Title: Human BEAS-2B bronchial epithelial cells 9 hours after Streptococcus pneumoniae D39 infection versus uninfected cells

BEAS-2B immortalized human bronchial epithelial cells were infected with Streptococcus pneumoniae strain D39, the classic encapsulated serotype 2 laboratory strain, or left uninfected for 9 hours. Protein levels were measured by SILAC against a heavy-labelled reference of uninfected cells. Only human proteins were searched, so any bacterial proteins in the lysate are not represented.

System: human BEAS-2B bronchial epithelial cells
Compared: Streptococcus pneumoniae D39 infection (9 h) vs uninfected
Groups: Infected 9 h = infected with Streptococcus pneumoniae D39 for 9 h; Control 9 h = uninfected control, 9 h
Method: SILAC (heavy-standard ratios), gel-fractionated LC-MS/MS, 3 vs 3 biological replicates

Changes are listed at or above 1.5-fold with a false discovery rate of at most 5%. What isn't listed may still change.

Of 2544 proteins compared, 1 was higher and none lower in “Infected 9 h” than in “Control 9 h”.

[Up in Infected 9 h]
SOD2 (Superoxide dismutase [Mn], mitochondrial): 4×, 3/3 agree.

Manganese superoxide dismutase (SOD2) rises about fourfold. SOD2 is the mitochondrial antioxidant enzyme and is strongly induced by inflammatory cytokines through NF-κB, so its rise marks an early inflammatory response of the epithelium to the bacteria.